Proteins in extracellular vesicles from primary human adipose-derived stem/stromal cells [1-442 of 885]

Adipose-derived stem/stromal cells from surgical waste fat were kept for 72 hours in serum-free medium. Extracellular vesicles were then pelleted from the cleared medium by two rounds of ultracentrifugation at 100,000 g. Vesicles carry membrane and cytoplasmic cargo from their parent cells and are being studied as cell-free therapeutics.

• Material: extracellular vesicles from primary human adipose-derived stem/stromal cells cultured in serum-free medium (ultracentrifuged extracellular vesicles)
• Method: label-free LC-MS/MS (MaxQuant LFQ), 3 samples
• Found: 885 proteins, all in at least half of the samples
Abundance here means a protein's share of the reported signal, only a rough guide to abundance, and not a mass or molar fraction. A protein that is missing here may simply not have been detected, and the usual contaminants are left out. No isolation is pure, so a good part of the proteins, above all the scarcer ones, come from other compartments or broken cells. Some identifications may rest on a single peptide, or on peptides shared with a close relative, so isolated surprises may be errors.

1. Collagen alpha-1(I) chain (COL1A1) [6.6%]
2. Collagen alpha-2(I) chain (COL1A2) [5.1%]
3. Annexin A2 (ANXA2/ANXA2P2) [4.2%]
4. Lactadherin (MFGE8) [3.8%]
5. Fibrillin-1 (FBN1) [3.2%]
6. Versican core protein (VCAN) [3.2%]
7. Tenascin-X (TNXB) [3.2%]
8. Collagen alpha-3(VI) chain (COL6A3) [2.8%]
9. Basement membrane-specific heparan sulfate proteoglycan core protein (HSPG2) [2.6%]
10. Cartilage oligomeric matrix protein (COMP) [2.3%]
11. Actin, alpha cardiac muscle 1 (ACTC1/ACTA1) [2.1%]
12. Vimentin (VIM) [2%]
13. Collagen alpha-1(XII) chain (COL12A1) [2%]
14. Galectin-3-binding protein (LGALS3BP) [2%]
15. Collagen alpha-1(VI) chain (COL6A1) [1.6%]
16. Annexin A5 (ANXA5) [1.4%]
17. Actin, cytoplasmic 2 (ACTG1) [1.4%]
18. Collagen alpha-1(III) chain (COL3A1) [1.3%]
19. Neuroblast differentiation-associated protein AHNAK (AHNAK) [1.2%]
20. Fibulin-2 (FBLN2) [1.1%]
21. Fibronectin (FN1) [0.9%]
22. Aminopeptidase N (ANPEP) [0.9%]
23. Collagen alpha-2(VI) chain (COL6A2) [0.87%]
24. Decorin (DCN) [0.87%]
25. Annexin A1 (ANXA1) [0.85%]
26. Laminin subunit gamma-1 (LAMC1) [0.83%]
27. Histone H2B type 1-M (H2BC14) [0.81%]
28. Fibulin-1 (FBLN1) [0.77%]
29. Histone H4 (H4C1) [0.7%]
30. Major vault protein (MVP) [0.7%]
31. Laminin subunit alpha-4 (LAMA4) [0.66%]
32. CD59 glycoprotein (CD59) [0.65%]
33. Filamin-A (FLNA) [0.62%]
34. Pentraxin-related protein PTX3 (PTX3) [0.61%]
35. Histone H2A type 2-C (H2AC20/H2AC18) [0.59%]
36. Myosin-9 (MYH9) [0.59%]
37. Galectin-1 (LGALS1) [0.57%]
38. Thrombospondin-1 (THBS1) [0.55%]
39. Laminin subunit beta-2 (LAMB2) [0.52%]
40. Clusterin (CLU) [0.51%]
41. 72 kDa type IV collagenase (MMP2) [0.51%]
42. Transforming growth factor-beta-induced protein ig-h3 (TGFBI) [0.48%]
43. Alpha-enolase (ENO1) [0.43%]
44. Laminin subunit beta-1 (LAMB1) [0.42%]
45. Annexin A6 (ANXA6) [0.42%]
46. Glyceraldehyde-3-phosphate dehydrogenase (GAPDH) [0.42%]
47. Pyruvate kinase PKM (PKM) [0.42%]
48. Tropomyosin alpha-4 chain (TPM4) [0.41%]
49. Complement C1r subcomponent (C1R) [0.4%]
50. Metalloproteinase inhibitor 1 (TIMP1) [0.39%]
51. EGF-containing fibulin-like extracellular matrix protein 1 (EFEMP1) [0.39%]
52. Complement C1s subcomponent (C1S) [0.38%]
53. CD81 antigen (CD81) [0.37%]
54. Histone H3.2 (H3C15) [0.37%]
55. Prolow-density lipoprotein receptor-related protein 1 (LRP1) [0.36%]
56. Nidogen-1 (NID1) [0.35%]
57. Tubulin alpha-1A chain (TUBA1A/TUBA3D/TUBA3C) [0.35%]
58. Tubulin beta-4B chain (TUBB4B) [0.34%]
59. 5'-nucleotidase (NT5E) [0.33%]
60. 14-3-3 protein zeta/delta (YWHAZ) [0.32%]
61. Alpha-actinin-4 (ACTN4) [0.32%]
62. Heat shock cognate 71 kDa protein (HSPA8) [0.32%]
63. Moesin (MSN) [0.32%]
64. Putative elongation factor 1-alpha-like 3 (EEF1A1P5/EEF1A1) [0.31%]
65. Collagen alpha-1(XV) chain (COL15A1) [0.3%]
66. Cofilin-1 (CFL1) [0.29%]
67. CD44 antigen (CD44) [0.28%]
68. L-lactate dehydrogenase A chain (LDHA) [0.27%]
69. Soluble scavenger receptor cysteine-rich domain-containing protein SSC5D (SSC5D) [0.26%]
70. Latent-transforming growth factor beta-binding protein 2 (LTBP2) [0.25%]
71. EGF-like repeat and discoidin I-like domain-containing protein 3 (EDIL3) [0.25%, found in 2 of 3]
72. Guanine nucleotide-binding protein G(I)/G(S)/G(T) subunit beta-1 (GNB1) [0.24%]
73. Hyaluronan and proteoglycan link protein 1 (HAPLN1) [0.24%, found in 2 of 3]
74. Metalloproteinase inhibitor 2 (TIMP2) [0.24%]
75. Fructose-bisphosphate aldolase A (ALDOA) [0.23%]
76. Peptidase inhibitor 16 (PI16) [0.22%]
77. Integrin beta-1 (ITGB1) [0.22%]
78. Peptidyl-prolyl cis-trans isomerase A (PPIA) [0.21%]
79. Myoferlin (MYOF) [0.21%]
80. Syntenin-1 (SDCBP) [0.21%]
81. Thrombospondin-2 (THBS2) [0.21%]
82. Procollagen C-endopeptidase enhancer 1 (PCOLCE) [0.2%]
83. Protein S100-A10 (S100A10) [0.19%]
84. Sodium/potassium-transporting ATPase subunit alpha-1 (ATP1A1) [0.19%]
85. EMILIN-1 (EMILIN1) [0.18%]
86. Endoplasmic reticulum chaperone BiP (HSPA5) [0.18%]
87. Synaptic vesicle membrane protein VAT-1 homolog (VAT1) [0.17%]
88. Serpin H1 (SERPINH1) [0.17%]
89. Lumican (LUM) [0.17%]
90. Myosin light polypeptide 6 (MYL6) [0.17%]
91. Follistatin-related protein 1 (FSTL1) [0.16%]
92. Prelamin-A/C (LMNA) [0.16%]
93. Gelsolin (GSN) [0.15%]
94. SPARC (SPARC) [0.15%]
95. Lysyl oxidase homolog 2 (LOXL2) [0.15%]
96. Sushi, von Willebrand factor type A, EGF and pentraxin domain-containing protein 1 (SVEP1) [0.15%]
97. Talin-1 (TLN1) [0.15%]
98. Peroxidasin homolog (PXDN) [0.14%]
99. EMILIN-2 (EMILIN2) [0.14%]
100. Collagen alpha-1(V) chain (COL5A1) [0.14%]
101. Guanine nucleotide-binding protein G(i) subunit alpha-2 (GNAI2) [0.14%]
102. Dihydropyrimidinase-related protein 2 (DPYSL2) [0.14%]
103. Serine protease HTRA1 (HTRA1) [0.14%]
104. Target of Nesh-SH3 (ABI3BP) [0.14%]
105. Integrin alpha-V (ITGAV) [0.14%]
106. Peroxiredoxin-1 (PRDX1) [0.13%]
107. Glia-derived nexin (SERPINE2) [0.13%]
108. Alpha-actinin-1 (ACTN1) [0.13%]
109. Insulin-like growth factor-binding protein 6 (IGFBP6) [0.13%]
110. Platelet-derived growth factor receptor beta (PDGFRB) [0.12%]
111. Amino acid transporter heavy chain SLC3A2 (SLC3A2) [0.12%]
112. Endoglin (ENG) [0.12%]
113. Protein disulfide-isomerase A3 (PDIA3) [0.12%]
114. Vinculin (VCL) [0.12%]
115. Profilin-1 (PFN1) [0.12%]
116. 14-3-3 protein epsilon (YWHAE) [0.12%]
117. Histone H1.5 (H1-5) [0.12%]
118. Tubulin beta chain (TUBB) [0.12%]
119. Triosephosphate isomerase (TPI1) [0.12%]
120. Programmed cell death 6-interacting protein (PDCD6IP) [0.12%]
121. Heat shock protein beta-1 (HSPB1) [0.11%]
122. Ubiquitin-ribosomal protein eS31 fusion protein (RPS27A) [0.11%]
123. Transitional endoplasmic reticulum ATPase (VCP) [0.11%]
124. Thy-1 membrane glycoprotein (THY1) [0.11%]
125. Collagen alpha-2(V) chain (COL5A2) [0.11%]
126. Endoplasmin (HSP90B1) [0.1%]
127. Laminin subunit alpha-2 (LAMA2) [0.1%]
128. Protein S100-A11 (S100A11) [0.1%]
129. Extracellular matrix protein 1 (ECM1) [0.099%]
130. Transgelin (TAGLN) [0.098%]
131. Nidogen-2 (NID2) [0.097%]
132. Elongation factor 2 (EEF2) [0.096%]
133. Guanine nucleotide-binding protein G(I)/G(S)/G(T) subunit beta-2 (GNB2) [0.096%]
134. Plastin-3 (PLS3) [0.095%]
135. Plasma membrane calcium-transporting ATPase 4 (ATP2B4) [0.095%]
136. Rab GDP dissociation inhibitor beta (GDI2) [0.094%]
137. Filamin-C (FLNC) [0.094%]
138. Insulin-like growth factor-binding protein 5 (IGFBP5) [0.094%, found in 2 of 3]
139. Annexin A4 (ANXA4) [0.093%]
140. 14-3-3 protein gamma (YWHAG) [0.091%]
141. Phosphoglycerate mutase 1 (PGAM1/PGAM4) [0.091%]
142. Thymosin beta-4 (TMSB4X) [0.09%]
143. Clathrin heavy chain 1 (CLTC) [0.09%]
144. Calmodulin-3 (CALM3/CALM2/CALM1) [0.089%, found in 2 of 3]
145. Adipocyte enhancer-binding protein 1 (AEBP1) [0.089%]
146. Protein disulfide-isomerase (P4HB) [0.089%]
147. SH3 domain-binding glutamic acid-rich-like protein 3 (SH3BGRL3) [0.087%]
148. Brain acid soluble protein 1 (BASP1) [0.086%]
149. Basigin (BSG) [0.085%]
150. Heat shock protein HSP 90-alpha (HSP90AA1) [0.083%]
151. Ras-related protein Rap-1b (RAP1B/RAP1BL) [0.082%]
152. CD9 antigen (CD9) [0.081%]
153. Calreticulin (CALR) [0.08%]
154. Protein S100-A6 (S100A6) [0.077%]
155. Annexin A11 (ANXA11) [0.076%]
156. Phosphoglycerate kinase 1 (PGK1) [0.075%]
157. Transforming protein RhoA (RHOA) [0.075%]
158. Coiled-coil domain-containing protein 80 (CCDC80) [0.075%]
159. Tenascin (TNC) [0.074%]
160. Stomatin (STOM) [0.074%]
161. Insulin-like growth factor-binding protein 3 (IGFBP3) [0.071%]
162. CD99 antigen (CD99) [0.071%]
163. Histone H1.2 (H1-2) [0.071%]
164. Neutral amino acid transporter B(0) (SLC1A5) [0.071%]
165. Myristoylated alanine-rich C-kinase substrate (MARCKS) [0.069%]
166. POTE ankyrin domain family member J (POTEJ) [0.069%, found in 2 of 3]
167. 14-3-3 protein theta (YWHAQ) [0.067%]
168. Ribonuclease inhibitor (RNH1) [0.066%]
169. Thymosin beta-10 (TMSB10) [0.064%]
170. Filamin-B (FLNB) [0.063%]
171. Adenylyl cyclase-associated protein 1 (CAP1) [0.063%]
172. Beta-2-microglobulin (B2M) [0.062%]
173. Transketolase (TKT) [0.062%]
174. Nucleoside diphosphate kinase B (NME2) [0.062%]
175. Unconventional myosin-Ic (MYO1C) [0.062%]
176. Insulin-like growth factor-binding protein 4 (IGFBP4) [0.061%]
177. Heat shock protein HSP 90-beta (HSP90AB1) [0.061%]
178. D-3-phosphoglycerate dehydrogenase (PHGDH) [0.06%]
179. Spectrin alpha chain, non-erythrocytic 1 (SPTAN1) [0.059%]
180. Cadherin-13 (CDH13) [0.059%]
181. Tetranectin (CLEC3B) [0.059%, found in 2 of 3]
182. Prostaglandin F2 receptor negative regulator (PTGFRN) [0.057%]
183. CD109 antigen (CD109) [0.057%]
184. Guanine nucleotide-binding protein G(I)/G(S)/G(O) subunit gamma-12 (GNG12) [0.057%]
185. Plectin (PLEC) [0.056%]
186. Transgelin-2 (TAGLN2) [0.056%]
187. Calumenin (CALU) [0.056%]
188. Prolyl endopeptidase FAP (FAP) [0.055%, found in 2 of 3]
189. Putative hydrolase DDAH2 (DDAH2) [0.055%]
190. Septin-2 (SEPTIN2) [0.055%]
191. Fibrillin-2 (FBN2) [0.054%]
192. Extracellular superoxide dismutase [Cu-Zn] (SOD3) [0.054%]
193. Heat shock 70 kDa protein 1B (HSPA1B/HSPA1A) [0.053%]
194. EH domain-containing protein 1 (EHD1) [0.052%]
195. Reversion-inducing cysteine-rich protein with Kazal motifs (RECK) [0.052%]
196. Lysosome-associated membrane glycoprotein 1 (LAMP1) [0.052%]
197. Complement C3 (C3) [0.05%]
198. Histone H3.1 (H3C1/H3-4) [0.05%]
199. Spectrin beta chain, non-erythrocytic 1 (SPTBN1) [0.05%]
200. Chloride intracellular channel protein 4 (CLIC4) [0.049%]
201. Septin-11 (SEPTIN11) [0.049%]
202. Annexin A7 (ANXA7) [0.049%]
203. Collagen alpha-1(XIV) chain (COL14A1) [0.047%]
204. Integrin beta-5 (ITGB5) [0.047%]
205. Insulin-like growth factor-binding protein 7 (IGFBP7) [0.046%]
206. Caveolae-associated protein 1 (CAVIN1) [0.045%]
207. CCN family member 5 (CCN5) [0.044%]
208. Prosaposin (PSAP) [0.044%]
209. Integrin alpha-11 (ITGA11) [0.044%]
210. Nucleobindin-1 (NUCB1) [0.044%]
211. Ras-related C3 botulinum toxin substrate 1 (RAC1/RAC3) [0.044%]
212. Caldesmon (CALD1) [0.044%]
213. Collagen alpha-2(IV) chain (COL4A2) [0.043%]
214. Angiopoietin-related protein 2 (ANGPTL2) [0.043%]
215. Glucose-6-phosphate isomerase (GPI) [0.042%]
216. 14-3-3 protein eta (YWHAH) [0.042%]
217. 14-3-3 protein beta/alpha (YWHAB) [0.042%]
218. HLA class I histocompatibility antigen, A alpha chain (HLA-A) [0.042%]
219. CD166 antigen (ALCAM) [0.041%]
220. F-actin-capping protein subunit beta (CAPZB) [0.041%]
221. UDP-glucose 6-dehydrogenase (UGDH) [0.041%]
222. Histone H2A type 2-B (H2AC21) [0.041%]
223. Neprilysin (MME) [0.04%]
224. Superoxide dismutase [Cu-Zn] (SOD1) [0.04%]
225. Septin-7 (SEPTIN7) [0.04%]
226. WD repeat-containing protein 1 (WDR1) [0.04%]
227. Glycogenin-1 (GYG1) [0.04%]
228. Plasma membrane ascorbate-dependent reductase CYBRD1 (CYBRD1) [0.039%]
229. Phospholipid scramblase 3 (PLSCR3) [0.039%]
230. Protein-lysine 6-oxidase (LOX) [0.039%]
231. Transmembrane protein 119 (TMEM119) [0.039%]
232. Cytoplasmic dynein 1 heavy chain 1 (DYNC1H1) [0.038%]
233. Histone H3-7 (H3-7) [0.038%]
234. Cell division control protein 42 homolog (CDC42) [0.038%]
235. Band 4.1-like protein 3 (EPB41L3) [0.038%]
236. Endosialin (CD248) [0.037%]
237. Biglycan (BGN) [0.037%]
238. Peroxiredoxin-6 (PRDX6) [0.037%]
239. Fascin (FSCN1) [0.036%]
240. Integrin alpha-5 (ITGA5) [0.036%]
241. Rho GDP-dissociation inhibitor 1 (ARHGDIA) [0.036%]
242. Large ribosomal subunit protein P1 (RPLP1) [0.036%]
243. Plasminogen activator inhibitor 1 (SERPINE1) [0.036%, found in 2 of 3]
244. Large ribosomal subunit protein uL4 (RPL4) [0.036%]
245. Dipeptidyl peptidase 4 (DPP4) [0.036%]
246. Ferritin heavy chain (FTH1) [0.035%]
247. Olfactomedin-like protein 3 (OLFML3) [0.035%]
248. Tryptophan--tRNA ligase, cytoplasmic (WARS1) [0.035%]
249. F-actin-capping protein subunit alpha-1 (CAPZA1) [0.035%]
250. Neuropilin-1 (NRP1) [0.035%]
251. Ubiquitin-like modifier-activating enzyme 1 (UBA1) [0.034%]
252. Actin-related protein 3 (ACTR3) [0.034%]
253. Ras GTPase-activating-like protein IQGAP1 (IQGAP1) [0.034%]
254. Thioredoxin reductase 1, cytoplasmic (TXNRD1) [0.034%]
255. L-lactate dehydrogenase B chain (LDHB) [0.034%]
256. Glutathione S-transferase P (GSTP1) [0.034%]
257. Ferritin light chain (FTL) [0.034%]
258. Catenin beta-1 (CTNNB1) [0.034%]
259. Destrin (DSTN) [0.033%]
260. ATP synthase F(1) complex subunit beta, mitochondrial (ATP5F1B) [0.033%]
261. EH domain-containing protein 2 (EHD2) [0.032%]
262. Catenin alpha-1 (CTNNA1) [0.032%]
263. Ubiquitin carboxyl-terminal hydrolase isozyme L1 (UCHL1) [0.032%]
264. Heat shock protein beta-6 (HSPB6) [0.032%]
265. Guanine nucleotide-binding protein G(s) subunit alpha isoforms short (GNAS) [0.03%]
266. Thioredoxin (TXN) [0.03%, found in 2 of 3]
267. Caveolin-1 (CAV1) [0.03%]
268. Beta-actin-like protein 2 (ACTBL2) [0.03%, found in 2 of 3]
269. Reticulon-4 (RTN4) [0.03%, found in 2 of 3]
270. Sodium/potassium-transporting ATPase subunit beta-3 (ATP1B3) [0.03%]
271. Golgi-associated plant pathogenesis-related protein 1 (GLIPR2) [0.03%]
272. ADP-ribosyl cyclase/cyclic ADP-ribose hydrolase 2 (BST1) [0.03%]
273. Coronin-1C (CORO1C) [0.03%]
274. Guanine nucleotide-binding protein subunit alpha-11 (GNA11) [0.029%]
275. Small ribosomal subunit protein eS8 (RPS8) [0.029%]
276. Neuroplastin (NPTN) [0.029%]
277. Ras-related protein Ral-A (RALA) [0.028%]
278. Cytoskeleton-associated protein 4 (CKAP4) [0.028%]
279. Macrophage migration inhibitory factor (MIF) [0.028%]
280. ATP-citrate synthase (ACLY) [0.028%]
281. Tropomyosin beta chain (TPM2) [0.027%]
282. Fibromodulin (FMOD) [0.027%]
283. Chloride intracellular channel protein 1 (CLIC1) [0.027%]
284. Apolipoprotein D (APOD) [0.026%]
285. Neutral alpha-glucosidase AB (GANAB) [0.026%]
286. Eukaryotic initiation factor 4A-I (EIF4A1/EIF4A2) [0.026%]
287. Proteasome subunit alpha type-1 (PSMA1) [0.026%]
288. Prostacyclin synthase (PTGIS) [0.026%]
289. Glycine--tRNA ligase (GARS1) [0.026%]
290. NADH-cytochrome b5 reductase 3 (CYB5R3) [0.026%]
291. Progranulin (GRN) [0.026%]
292. 60 kDa heat shock protein, mitochondrial (HSPD1) [0.025%]
293. Tetraspanin-4 (TSPAN4) [0.025%]
294. Proteasome subunit alpha type-7 (PSMA7) [0.025%]
295. Sulfhydryl oxidase 1 (QSOX1) [0.025%]
296. Myosin regulatory light chain 12A (MYL12A/MYL12B) [0.025%, found in 2 of 3]
297. Aggrecan core protein (ACAN) [0.024%, found in 2 of 3]
298. Endophilin-A2 (SH3GL1) [0.024%]
299. Large ribosomal subunit protein eL6 (RPL6) [0.024%]
300. EGF-containing fibulin-like extracellular matrix protein 2 (EFEMP2) [0.024%]
301. Ras-related protein Rab-1A (RAB1A) [0.024%]
302. Histone H3.3 (H3-3A/H3-5) [0.024%]
303. Parkinson disease protein 7 (PARK7) [0.024%]
304. Tubulin beta-6 chain (TUBB6) [0.023%]
305. T-complex protein 1 subunit beta (CCT2) [0.023%]
306. Unconventional myosin-Id (MYO1D) [0.023%]
307. Histone H2A.V (H2AZ2/H2AZ1) [0.023%]
308. Small ribosomal subunit protein uS2 (RPSA) [0.023%]
309. Unconventional myosin-Ib (MYO1B) [0.022%]
310. Platelet glycoprotein 4 (CD36) [0.022%, found in 2 of 3]
311. Peroxiredoxin-5, mitochondrial (PRDX5) [0.022%]
312. Peptidyl-prolyl cis-trans isomerase B (PPIB) [0.022%, found in 2 of 3]
313. Small ribosomal subunit protein eS12 (RPS12) [0.022%]
314. Proteasome subunit alpha type-5 (PSMA5) [0.022%]
315. Matrix-remodeling-associated protein 5 (MXRA5) [0.022%]
316. Plexin-B2 (PLXNB2) [0.022%]
317. Ras-related protein Rab-11B (RAB11B) [0.022%]
318. T-complex protein 1 subunit gamma (CCT3) [0.021%]
319. Large ribosomal subunit protein uL3 (RPL3) [0.021%]
320. Nucleophosmin (NPM1) [0.021%]
321. C-type mannose receptor 2 (MRC2) [0.021%]
322. Ras-related protein R-Ras (RRAS) [0.021%, found in 2 of 3]
323. Calnexin (CANX) [0.021%]
324. UTP--glucose-1-phosphate uridylyltransferase (UGP2) [0.021%]
325. Actin-related protein 2 (ACTR2) [0.02%]
326. Proteasome subunit alpha type-6 (PSMA6) [0.02%]
327. N(G),N(G)-dimethylarginine dimethylaminohydrolase 1 (DDAH1) [0.02%]
328. Guanine nucleotide-binding protein subunit beta-4 (GNB4) [0.02%]
329. Large ribosomal subunit protein P2 (RPLP2) [0.02%, found in 2 of 3]
330. Lysosome membrane protein 2 (SCARB2) [0.02%]
331. Cystatin-C (CST3) [0.02%]
332. Ras-related protein Rab-5C (RAB5C) [0.02%]
333. Fermitin family homolog 2 (FERMT2) [0.02%]
334. Large ribosomal subunit protein uL30 (RPL7) [0.02%]
335. Small ribosomal subunit protein eS4, X isoform (RPS4X) [0.019%]
336. Large ribosomal subunit protein eL8 (RPL7A) [0.019%]
337. Malate dehydrogenase, mitochondrial (MDH2) [0.019%]
338. Agrin (AGRN) [0.019%]
339. Reticulocalbin-1 (RCN1) [0.019%, found in 2 of 3]
340. Ras-related protein Rab-7a (RAB7A) [0.019%, found in 2 of 3]
341. Proteasome subunit beta type-6 (PSMB6) [0.019%]
342. Cytokine receptor-like factor 1 (CRLF1) [0.019%]
343. Small ribosomal subunit protein eS1 (RPS3A) [0.019%]
344. Large ribosomal subunit protein eL18 (RPL18) [0.018%]
345. Small ribosomal subunit protein uS3 (RPS3) [0.018%]
346. Small ribosomal subunit protein eS6 (RPS6) [0.018%]
347. Ras-related protein Rab-10 (RAB10) [0.018%]
348. Protein lin-7 homolog C (LIN7C) [0.018%]
349. ADP-ribosylation factor 1 (ARF1/ARF3) [0.018%, found in 2 of 3]
350. Phosphoserine aminotransferase (PSAT1) [0.017%]
351. Eukaryotic translation initiation factor 5A-1 (EIF5A/EIF5AL1/EIF5A2) [0.017%]
352. Mannan-binding lectin serine protease 1 (MASP1) [0.017%, found in 2 of 3]
353. Immunoglobulin superfamily containing leucine-rich repeat protein (ISLR) [0.017%]
354. Pigment epithelium-derived factor (SERPINF1) [0.017%]
355. Semaphorin-3C (SEMA3C) [0.017%, found in 2 of 3]
356. Phospholipid phosphatase 3 (PLPP3) [0.017%]
357. Procollagen-lysine,2-oxoglutarate 5-dioxygenase 1 (PLOD1) [0.017%, found in 2 of 3]
358. Tubulin beta-8 chain (TUBB8) [0.017%, found in 2 of 3]
359. Proteasome subunit alpha type-3 (PSMA3) [0.016%]
360. Small ribosomal subunit protein uS5 (RPS2) [0.016%]
361. Ras-related protein Rab-14 (RAB14) [0.016%]
362. Elongation factor 1-gamma (EEF1G) [0.016%]
363. Large ribosomal subunit protein eL13 (RPL13) [0.016%]
364. Glucose-6-phosphate 1-dehydrogenase (G6PD) [0.016%]
365. Cell migration-inducing and hyaluronan-binding protein (CEMIP) [0.016%, found in 2 of 3]
366. Microfibril-associated glycoprotein 4 (MFAP4) [0.016%, found in 2 of 3]
367. Cathepsin B (CTSB) [0.016%]
368. Testican-1 (SPOCK1) [0.016%]
369. Glucosidase 2 subunit beta (PRKCSH) [0.016%]
370. T-complex protein 1 subunit theta (CCT8) [0.016%]
371. LIM and SH3 domain protein 1 (LASP1) [0.015%]
372. Zyxin (ZYX) [0.015%]
373. Reticulocalbin-3 (RCN3) [0.015%]
374. Small ribosomal subunit protein uS17 (RPS11) [0.015%]
375. Barrier-to-autointegration factor (BANF1) [0.015%]
376. Myosin-10 (MYH10) [0.015%, found in 2 of 3]
377. Integrin beta-like protein 1 (ITGBL1) [0.015%]
378. Proteasome subunit alpha type-2 (PSMA2) [0.015%]
379. A-kinase anchor protein 12 (AKAP12) [0.015%]
380. Fibulin-5 (FBLN5) [0.015%, found in 2 of 3]
381. Myosin light chain 1/3, skeletal muscle isoform (MYL1/MYL3) [0.015%]
382. Actin-related protein 2/3 complex subunit 1B (ARPC1B) [0.015%, found in 2 of 3]
383. Stress-70 protein, mitochondrial (HSPA9) [0.015%]
384. Microfibrillar-associated protein 5 (MFAP5) [0.015%]
385. Ras-related protein Rab-6A (RAB6A/RAB6B) [0.015%, found in 2 of 3]
386. EH domain-containing protein 4 (EHD4) [0.015%]
387. Protein mono-ADP-ribosyltransferase PARP4 (PARP4) [0.015%, found in 2 of 3]
388. Large ribosomal subunit protein uL2 (RPL8) [0.014%]
389. T-complex protein 1 subunit alpha (TCP1) [0.014%]
390. Integrin alpha-4 (ITGA4) [0.014%, found in 2 of 3]
391. Proteasome subunit alpha type-4 (PSMA4) [0.014%, found in 2 of 3]
392. Small ribosomal subunit protein uS13 (RPS18) [0.014%]
393. Alpha-1B-glycoprotein (A1BG) [0.014%]
394. Protein Niban 2 (NIBAN2) [0.014%, found in 2 of 3]
395. Large ribosomal subunit protein eL15 (RPL15) [0.014%]
396. Integrin alpha-2 (ITGA2) [0.014%]
397. Programmed cell death protein 6 (PDCD6) [0.014%, found in 2 of 3]
398. Alcohol dehydrogenase class-3 (ADH5) [0.014%]
399. Importin subunit beta-1 (KPNB1) [0.014%]
400. Vesicle-associated membrane protein 3 (VAMP3/VAMP2) [0.014%]
401. Malate dehydrogenase, cytoplasmic (MDH1) [0.014%]
402. Proteasome subunit beta type-1 (PSMB1) [0.013%, found in 2 of 3]
403. Large ribosomal subunit protein uL10 (RPLP0) [0.013%, found in 2 of 3]
404. 2',3'-cyclic-nucleotide 3'-phosphodiesterase (CNP) [0.013%]
405. Large ribosomal subunit protein uL16 (RPL10) [0.013%]
406. Perilipin-3 (PLIN3) [0.013%]
407. Microfibrillar-associated protein 2 (MFAP2) [0.013%]
408. Adenosine 5'-monophosphoramidase HINT1 (HINT1) [0.013%]
409. Protein disulfide-isomerase A6 (PDIA6) [0.013%]
410. Drebrin (DBN1) [0.013%]
411. Copine-1 (CPNE1) [0.013%]
412. Small ribosomal subunit protein eS21 (RPS21) [0.012%]
413. Thrombospondin-3 (THBS3) [0.012%, found in 2 of 3]
414. ATP synthase F(1) complex subunit alpha, mitochondrial (ATP5F1A) [0.012%]
415. Protein S100-A4 (S100A4) [0.012%, found in 2 of 3]
416. Alpha-1-acid glycoprotein 1 (ORM1) [0.012%, found in 2 of 3]
417. GTP-binding nuclear protein Ran (RAN) [0.012%]
418. Lysosome-associated membrane glycoprotein 2 (LAMP2) [0.012%, found in 2 of 3]
419. Phosphatidylethanolamine-binding protein 1 (PEBP1) [0.012%]
420. Small ribosomal subunit protein uS4 (RPS9) [0.012%]
421. Microtubule-associated protein 1B (MAP1B) [0.012%, found in 2 of 3]
422. Tumor protein D54 (TPD52L2) [0.012%]
423. Choline transporter-like protein 1 (SLC44A1) [0.012%]
424. Sorting nexin-3 (SNX3) [0.011%]
425. Heterogeneous nuclear ribonucleoprotein K (HNRNPK) [0.011%]
426. Calcium/calmodulin-dependent protein kinase type II subunit delta (CAMK2D) [0.011%]
427. Paralemmin-1 (PALM) [0.011%]
428. Importin-5 (IPO5) [0.011%]
429. Small ribosomal subunit protein uS7 (RPS5) [0.011%]
430. CD151 antigen (CD151) [0.011%]
431. Large ribosomal subunit protein eL30 (RPL30) [0.011%]
432. Core histone macro-H2A.1 (MACROH2A1) [0.011%, found in 2 of 3]
433. Neurogenic locus notch homolog protein 2 (NOTCH2) [0.011%]
434. Raftlin (RFTN1) [0.011%, found in 2 of 3]
435. FERM, ARHGEF and pleckstrin domain-containing protein 1 (FARP1) [0.011%]
436. Actin-related protein 2/3 complex subunit 2 (ARPC2) [0.011%]
437. Calpain small subunit 1 (CAPNS1) [0.011%, found in 2 of 3]
438. Rho-related GTP-binding protein RhoG (RHOG) [0.011%]
439. Thioredoxin domain-containing protein 5 (TXNDC5) [0.011%, found in 2 of 3]
440. Voltage-dependent calcium channel subunit alpha-2/delta-1 (CACNA2D1) [0.01%]
441. T-complex protein 1 subunit epsilon (CCT5) [0.01%]
442. Large ribosomal subunit protein uL5 (RPL11) [0.01%]

Vesicle-associated proteins such as lactadherin (MFGE8), annexins A1, A2, A5 and A6, CD59 and major vault protein rank highly, along with glycolytic enzymes and histones. Collagens, fibrillin-1, versican and other large matrix proteins are also abundant. Ultracentrifugation co-pellets such matrix aggregates, so the preparation is not pure vesicles.